## Protein content of adipocyte-derived extracellular vesicles from lean mouse epididymal fat, isolated by size-exclusion chromatography (1 to 261 of 1046)

Extracellular vesicles were collected from the adipocyte fraction of epididymal white adipose tissue of chow-fed male C57BL/6J mice, with each sample pooled from several mice. The vesicles were separated from soluble proteins by size-exclusion chromatography.

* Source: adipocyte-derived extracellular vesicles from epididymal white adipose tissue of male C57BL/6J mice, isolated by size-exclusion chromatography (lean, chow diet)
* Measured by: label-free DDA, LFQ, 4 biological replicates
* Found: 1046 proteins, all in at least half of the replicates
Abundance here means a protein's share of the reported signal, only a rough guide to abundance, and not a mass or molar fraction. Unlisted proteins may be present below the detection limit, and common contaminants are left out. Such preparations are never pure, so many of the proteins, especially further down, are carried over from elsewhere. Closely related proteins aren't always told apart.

1. Aoc3 – Amine oxidase [copper-containing] 3: 110000 ppm
2. Cav1 – Caveolin-1: 71000 ppm
3. Anxa2 – Annexin A2: 31000 ppm
4. Ces1d – Carboxylesterase 1D: 25000 ppm
5. Lamb1 – Laminin subunit beta-1: 16000 ppm
6. Nid1 – Nidogen-1: 15000 ppm
7. Fbn1 – Fibrillin-1: 14000 ppm
8. Col6a5 – Collagen alpha-5(VI) chain: 13000 ppm
9. Col6a2 – Collagen alpha-2(VI) chain: 13000 ppm
10. Lnpep – Leucyl-cystinyl aminopeptidase: 12000 ppm
11. Cav2 – Caveolin-2: 12000 ppm
12. Cd36 – Platelet glycoprotein 4: 12000 ppm
13. Anxa5 – Annexin A5: 12000 ppm
14. Col6a3 – Collagen, type VI, alpha 3: 11000 ppm
15. Lamc1 – Laminin subunit gamma-1: 10000 ppm
16. H4c1 – Histone H4: 9900 ppm
17. Lama4 – Laminin subunit alpha-4: 9700 ppm
18. Col6a1 – Collagen alpha-1(VI) chain: 9700 ppm
19. Anxa6 – Annexin A6: 9500 ppm
20. Cyp2e1 – Cytochrome P450 2E1: 9500 ppm
21. P4hb – Protein disulfide-isomerase: 8500 ppm
22. Acsl1 – Long-chain-fatty-acid--CoA ligase 1: 8500 ppm
23. Lrp1 – Prolow-density lipoprotein receptor-related protein 1: 7800 ppm
24. Tmem43 – Transmembrane protein 43: 7800 ppm
25. Apmap – Adipocyte plasma membrane-associated protein: 7700 ppm
26. Myh11 – Myosin-11: 7700 ppm
27. Mvp – Major vault protein: 7300 ppm
28. Cyb5a – Cytochrome b5: 6800 ppm
29. Pdia3 – Protein disulfide-isomerase A3: 6400 ppm
30. Sptan1 – Spectrin alpha chain, non-erythrocytic 1: 6300 ppm
31. Tmed10 – Transmembrane emp24 domain-containing protein 10: 6200 ppm
32. Anxa1 – Annexin A1: 6100 ppm
33. Rtn3 – Reticulon-3: 5900 ppm
34. Hspg2 – Basement membrane-specific heparan sulfate proteoglycan core protein: 5800 ppm
35. H2bc4/H2bc9/H2bc7/… – Histone H2B type 1-C/E/G: 5600 ppm
36. Actg1/Actb – Actin, cytoplasmic 2: 5500 ppm
37. Calr – Calreticulin: 5500 ppm
38. Reep5 – Receptor expression-enhancing protein 5: 5300 ppm, found in 3 of 4
39. Hspa5 – Endoplasmic reticulum chaperone BiP: 5000 ppm
40. Canx – Calnexin: 4900 ppm
41. Gm20425: 4500 ppm
42. Myh9 – Myosin-9: 4300 ppm
43. Lamb2 – Laminin subunit beta-2: 4200 ppm
44. Hsp90b1 – Endoplasmin: 4200 ppm
45. Rtn4 – Reticulon-4: 4000 ppm
46. Dpep1 – Dipeptidase 1: 3800 ppm
47. Lama2 – Laminin subunit alpha-2: 3700 ppm
48. Cavin1 – Caveolae-associated protein 1: 3700 ppm
49. Hsd11b1 – 11-beta-hydroxysteroid dehydrogenase 1: 3600 ppm
50. Ca3 – Carbonic anhydrase 3: 3500 ppm
51. Nucb1 – Nucleobindin-1: 3400 ppm
52. Cyb5r3 – NADH-cytochrome b5 reductase 3: 3400 ppm
53. Col6a6 – Collagen alpha-6(VI) chain: 3300 ppm
54. Nid2 – Nidogen-2: 3200 ppm
55. Sptbn1 – Spectrin beta chain, non-erythrocytic 1: 3100 ppm
56. Cuzd1 – CUB and zona pellucida-like domain-containing protein 1: 3100 ppm
57. Tmed9 – Transmembrane emp24 domain-containing protein 9: 3100 ppm
58. Pon3 – Serum paraoxonase/lactonase 3: 3100 ppm
59. Tmed2 – Transmembrane emp24 domain-containing protein 2: 3000 ppm
60. Ces1f – Carboxylesterase 1F: 3000 ppm
61. Pdia4 – Protein disulfide-isomerase A4: 3000 ppm
62. Fabp4 – Fatty acid-binding protein, adipocyte: 2900 ppm
63. S100a10 – Protein S100-A10: 2900 ppm
64. Apoa1 – Apolipoprotein A-I: 2800 ppm
65. Lman2 – Vesicular integral-membrane protein VIP36: 2800 ppm
66. Bcap31 – B-cell receptor-associated protein 31: 2800 ppm
67. Adipoq – Adiponectin: 2700 ppm
68. Ermp1 – Endoplasmic reticulum metallopeptidase 1: 2700 ppm
69. Ephx1 – Epoxide hydrolase 1: 2600 ppm
70. Tmed4 – Transmembrane emp24 domain-containing protein 4: 2600 ppm
71. H2ac20/Hist2h2aa1 – Histone H2A type 2-C: 2600 ppm
72. Por – NADPH--cytochrome P450 reductase: 2400 ppm
73. Hacd2 – Very-long-chain (3R)-3-hydroxyacyl-CoA dehydratase 2: 2300 ppm
74. Rps9 – Small ribosomal subunit protein uS4: 2300 ppm
75. Cfd – Complement factor D: 2300 ppm
76. Cltc – Clathrin heavy chain 1: 2300 ppm
77. Ganab – Neutral alpha-glucosidase AB: 2200 ppm
78. Atp5f1b – ATP synthase F(1) complex catalytic subunit beta, mitochondrial: 2200 ppm
79. Lgals1 – Galectin-1: 2200 ppm
80. Cp – Ceruloplasmin: 2200 ppm
81. Mgll – Monoglyceride lipase: 2200 ppm
82. Rpl7 – Large ribosomal subunit protein uL30: 2100 ppm
83. Mgst1 – Microsomal glutathione S-transferase 1: 2100 ppm
84. Serpina1c/Serpina1a – Alpha-1-antitrypsin 1-3: 2000 ppm
85. Prxl2a – Peroxiredoxin-like 2A: 2000 ppm
86. H6pd – GDH/6PGL endoplasmic bifunctional protein: 2000 ppm
87. Igkc – Immunoglobulin kappa constant: 2000 ppm
88. Bsg – Basigin: 2000 ppm
89. Scd1/Scd3/Scd2 – Acyl-CoA desaturase 1: 1900 ppm
90. Pgrmc1 – Membrane-associated progesterone receptor component 1: 1900 ppm
91. Lrpap1 – Alpha-2-macroglobulin receptor-associated protein: 1900 ppm
92. Fmo1 – Flavin-containing monooxygenase 1: 1800 ppm
93. Lamp1 – Lysosome-associated membrane glycoprotein 1: 1800 ppm
94. Atp5f1a – ATP synthase F(1) complex subunit alpha, mitochondrial: 1800 ppm
95. Mcam – Cell surface glycoprotein MUC18: 1700 ppm
96. Rpn2 – Dolichyl-diphosphooligosaccharide--protein glycosyltransferase subunit 2: 1700 ppm
97. Ergic1 – Endoplasmic reticulum-Golgi intermediate compartment protein 1: 1700 ppm
98. Rpl6 – Large ribosomal subunit protein eL6: 1600 ppm
99. Sort1 – Sortilin: 1600 ppm
100. Rpl18a – Large ribosomal subunit protein eL20: 1500 ppm
101. Hsd17b12 – Very-long-chain 3-oxoacyl-CoA reductase: 1500 ppm
102. Serpina1e – Alpha-1-antitrypsin 1-5: 1500 ppm
103. Eef1a1 – Elongation factor 1-alpha 1: 1400 ppm
104. Apoe – Apolipoprotein E: 1400 ppm
105. Banf1 – Barrier-to-autointegration factor: 1400 ppm
106. Prkcsh – Glucosidase 2 subunit beta: 1400 ppm
107. Tmed5 – Transmembrane emp24 domain-containing protein 5: 1400 ppm
108. Entpd2 – Ectonucleoside triphosphate diphosphohydrolase 2: 1400 ppm
109. Pcyox1 – Prenylcysteine oxidase 1: 1400 ppm
110. Rpn1 – Dolichyl-diphosphooligosaccharide--protein glycosyltransferase subunit 1: 1300 ppm
111. Atp1a2 – Sodium/potassium-transporting ATPase subunit alpha-2: 1300 ppm
112. H2-D1 – H-2 class I histocompatibility antigen, D-B alpha chain: 1300 ppm
113. Calu – Calumenin: 1300 ppm
114. Anxa3 – Annexin A3: 1300 ppm
115. Cyb5b – Cytochrome b5 type B: 1300 ppm
116. M6pr – Cation-dependent mannose-6-phosphate receptor: 1300 ppm
117. Serpinh1 – Serpin H1: 1300 ppm
118. Ehd2 – EH domain-containing protein 2: 1300 ppm
119. Myl6 – Myosin light polypeptide 6: 1300 ppm
120. Sod1 – Superoxide dismutase [Cu-Zn]: 1300 ppm
121. Gsn – Gelsolin: 1300 ppm
122. Tmt1a – Methyltransferase like 7A1: 1200 ppm
123. S100a11 – Protein S100-A11: 1200 ppm
124. Hba – Hemoglobin subunit alpha: 1200 ppm
125. Ppib – Peptidyl-prolyl cis-trans isomerase B: 1200 ppm
126. Atp6v1a – V-type proton ATPase catalytic subunit A: 1200 ppm
127. Gnai1 – Guanine nucleotide-binding protein G(i) subunit alpha-1: 1200 ppm
128. Actn4 – Alpha-actinin-4: 1200 ppm
129. Gnb1 – Guanine nucleotide-binding protein G(I)/G(S)/G(T) subunit beta-1: 1200 ppm
130. Myo1c – Unconventional myosin-Ic: 1200 ppm
131. Psma3 – Proteasome subunit alpha type-3: 1200 ppm
132. Gnaq – Guanine nucleotide-binding protein G(q) subunit alpha: 1100 ppm
133. Uggt1 – UDP-glucose:glycoprotein glucosyltransferase 1: 1100 ppm
134. Asph – Aspartyl/asparaginyl beta-hydroxylase: 1100 ppm
135. Cd1d1/Cd1d2 – Antigen-presenting glycoprotein CD1d1: 1100 ppm
136. Anxa4 – Annexin A4: 1100 ppm
137. Emc1 – ER membrane protein complex subunit 1: 1100 ppm
138. Gnas – Guanine nucleotide-binding protein G(s) subunit alpha isoforms short: 1100 ppm
139. Enpep – Glutamyl aminopeptidase: 1100 ppm
140. Slc1a5 – Neutral amino acid transporter B(0): 1100 ppm
141. Mpdu1 – Mannose-P-dolichol utilization defect 1 protein: 1100 ppm
142. Hp – Haptoglobin: 1100 ppm
143. Plin1 – Perilipin-1: 1100 ppm
144. Atp2a2 – Sarcoplasmic/endoplasmic reticulum calcium ATPase 2: 1100 ppm
145. Dnajc5 – DnaJ homolog subfamily C member 5: 1000 ppm
146. Atl3 – Atlastin-3: 1000 ppm
147. Cavin2 – Caveolae-associated protein 2: 1000 ppm
148. Lman1 – Protein ERGIC-53: 1000 ppm
149. Lpl – Lipoprotein lipase: 1000 ppm
150. Rtn1 – Reticulon-1: 1000 ppm, found in 3 of 4
151. Ugt1a6 – UDP-glucuronosyltransferase 1A6: 1000 ppm
152. Sacm1l – Phosphatidylinositol-3-phosphatase SAC1: 990 ppm
153. Dhrs7b – Dehydrogenase/reductase SDR family member 7B: 980 ppm
154. Psma5 – Proteasome subunit alpha type-5: 980 ppm
155. Dhrs7 – Dehydrogenase/reductase SDR family member 7: 980 ppm
156. Ano10 – Anoctamin-10: 980 ppm
157. Igf2r – Cation-independent mannose-6-phosphate receptor: 960 ppm
158. Ugt1a7 – UDP-glucuronosyltransferase 1A7: 950 ppm
159. Cat – Catalase: 940 ppm
160. Rps27a/Uba52/Ubb/… – Ubiquitin-ribosomal protein eS31 fusion protein: 940 ppm
161. Dpp4 – Dipeptidyl peptidase 4: 930 ppm
162. Sypl1 – Synaptophysin-like protein 1: 930 ppm
163. Gpm6a – Neuronal membrane glycoprotein M6-a: 910 ppm
164. Erlin2 – Erlin-2: 900 ppm
165. Fgg – Fibrinogen gamma chain: 880 ppm
166. Myof – Myoferlin: 880 ppm
167. Pon2 – Serum paraoxonase/arylesterase 2: 880 ppm
168. Tmem205 – Transmembrane protein 205: 860 ppm
169. Fasn – Fatty acid synthase: 850 ppm
170. Gstm1 – Glutathione S-transferase Mu 1: 830 ppm
171. Slc25a5 – ADP/ATP translocase 2: 820 ppm
172. Eea1 – Early endosome antigen 1: 820 ppm
173. Npr3 – Atrial natriuretic peptide receptor 3: 810 ppm
174. Cdh13 – Cadherin-13: 790 ppm
175. Cavin3 – Caveolae-associated protein 3: 760 ppm
176. Fga – Fibrinogen alpha chain: 750 ppm
177. Art3 – Ecto-ADP-ribosyltransferase 3: 740 ppm
178. Rpl3 – Large ribosomal subunit protein uL3: 740 ppm
179. Tuba1a/Tuba1c/Tuba1b/… – Tubulin alpha-1A chain: 740 ppm
180. Anpep – Aminopeptidase N: 740 ppm
181. Slc27a1 – Long-chain fatty acid transport protein 1: 730 ppm
182. Ddost – Dolichyl-diphosphooligosaccharide--protein glycosyltransferase 48 kDa subunit: 730 ppm
183. Rps4x – Small ribosomal subunit protein eS4: 730 ppm
184. Atp6v0d1 – V-type proton ATPase subunit d 1: 720 ppm
185. Tmem109 – Voltage-gated monoatomic cation channel TMEM109: 710 ppm
186. Mlec – Malectin: 710 ppm
187. Myl12b – Myosin regulatory light chain 12B: 710 ppm
188. Maob – Amine oxidase [flavin-containing] B: 690 ppm
189. Erp44 – Endoplasmic reticulum resident protein 44: 690 ppm
190. Agpat2 – 1-acyl-sn-glycerol-3-phosphate acyltransferase beta: 680 ppm
191. Agpat3 – 1-acyl-sn-glycerol-3-phosphate acyltransferase gamma: 680 ppm
192. Ssr4 – Translocon-associated protein subunit delta: 680 ppm
193. Itgb1 – Integrin beta-1: 670 ppm
194. Rplp0 – Large ribosomal subunit protein uL10: 660 ppm
195. Pgrmc2 – Membrane-associated progesterone receptor component 2: 660 ppm
196. Nomo1 – BOS complex subunit NOMO1: 650 ppm
197. Rps20 – Small ribosomal subunit protein uS10: 640 ppm
198. Pdia6 – Protein disulfide-isomerase A6: 630 ppm
199. B2m – Beta-2-microglobulin: 630 ppm, found in 3 of 4
200. Tmed7 – Transmembrane emp24 domain-containing protein 7: 620 ppm
201. Rab1a – Ras-related protein Rab-1A: 610 ppm
202. Serpina3k – Serine protease inhibitor A3K: 610 ppm
203. Rps17 – Small ribosomal subunit protein eS17: 610 ppm
204. Rps2 – Small ribosomal subunit protein uS5: 610 ppm
205. Rpl15 – Large ribosomal subunit protein eL15: 600 ppm
206. Erap1 – Endoplasmic reticulum aminopeptidase 1: 600 ppm
207. Atp6v1b2 – V-type proton ATPase subunit B, brain isoform: 600 ppm
208. Stt3b – Dolichyl-diphosphooligosaccharide--protein glycosyltransferase subunit STT3B: 600 ppm
209. Folh1 – Glutamate carboxypeptidase 2: 600 ppm
210. Rps3 – Small ribosomal subunit protein uS3: 590 ppm
211. Actc1/Acta2 – Actin, alpha cardiac muscle 1: 590 ppm, found in 3 of 4
212. Nucb2 – Nucleobindin-2: 590 ppm
213. Rpl14 – Large ribosomal subunit protein eL14: 590 ppm
214. Kdsr – 3-ketodihydrosphingosine reductase: 580 ppm
215. Lama5 – Laminin subunit alpha-5: 580 ppm
216. Tm9sf3 – Transmembrane 9 superfamily member 3: 580 ppm
217. Atp6v0a1 – V-type proton ATPase 116 kDa subunit a 1: 580 ppm
218. Chp1 – Calcineurin B homologous protein 1: 580 ppm
219. Ywhae – 14-3-3 protein epsilon: 580 ppm
220. Vcan – Versican core protein: 580 ppm
221. Endod1 – Endonuclease domain-containing 1 protein: 570 ppm
222. Rpl10a – Large ribosomal subunit protein uL1: 570 ppm, found in 3 of 4
223. Rap1a – Ras-related protein Rap-1A: 560 ppm
224. Psmb4 – Proteasome subunit beta type-4: 560 ppm, found in 3 of 4
225. Lpgat1 – Acyl-CoA:lysophosphatidylglycerol acyltransferase 1: 550 ppm
226. Lgals3bp – Galectin-3-binding protein: 540 ppm
227. Lamp2 – Lysosome-associated membrane glycoprotein 2: 530 ppm
228. Ctsb – Cathepsin B: 530 ppm
229. Apoa2 – Apolipoprotein A-II: 530 ppm
230. Adpgk – ADP-dependent glucokinase: 520 ppm
231. Aldoa – Fructose-bisphosphate aldolase A: 520 ppm
232. Vdac2 – Non-selective voltage-gated ion channel VDAC2: 520 ppm
233. Rps18 – Small ribosomal subunit protein uS13: 520 ppm
234. Cd34 – Hematopoietic progenitor cell antigen CD34: 520 ppm, found in 3 of 4
235. Magt1 – Dolichyl-diphosphooligosaccharide--protein glycosyltransferase subunit MAGT1: 510 ppm
236. C4b – Complement C4-B: 510 ppm
237. Slc3a2 – Amino acid transporter heavy chain SLC3A2: 500 ppm
238. Col14a1 – Collagen alpha-1(XIV) chain: 500 ppm
239. Ptgfrn – Prostaglandin F2 receptor negative regulator: 500 ppm
240. Abhd5 – 1-acylglycerol-3-phosphate O-acyltransferase ABHD5: 490 ppm
241. Rpl13 – Large ribosomal subunit protein eL13: 490 ppm
242. Psmb1 – Proteasome subunit beta type-1: 480 ppm
243. Anxa11 – Annexin A11: 480 ppm
244. Steap4 – Metalloreductase STEAP4: 480 ppm
245. Ace – Angiotensin-converting enzyme: 480 ppm
246. Psma6 – Proteasome subunit alpha type-6: 480 ppm
247. Tm9sf2 – Transmembrane 9 superfamily member 2: 480 ppm
248. Tmbim6 – Bax inhibitor 1: 480 ppm
249. Pigs – GPI-anchor transamidase component PIGS: 470 ppm
250. Psmb5 – Proteasome subunit beta type-5: 470 ppm
251. Tecr – Very-long-chain enoyl-CoA reductase: 470 ppm
252. Sparc – SPARC: 470 ppm
253. Uqcrc1 – Cytochrome b-c1 complex subunit 1, mitochondrial: 470 ppm
254. Psmb6 – Proteasome subunit beta type-6: 460 ppm
255. Hpx – Hemopexin: 460 ppm
256. Mrc1 – Macrophage mannose receptor 1: 450 ppm
257. Rpl7a – Large ribosomal subunit protein eL8: 450 ppm
258. Ftl1 – Ferritin light chain 1: 450 ppm
259. Ggt5 – Glutathione hydrolase 5 proenzyme: 450 ppm
260. C3 – Complement C3: 440 ppm
261. Tfrc – Transferrin receptor protein 1: 440 ppm

Aoc3, caveolin-1 and -2, Cd36 and Apmap mark the adipocyte plasma membrane. Laminins, nidogen-1 and perlecan (Hspg2) come from the basement membrane that surrounds adipocytes. Smooth-muscle myosin (Myh11) suggests some material from blood vessels.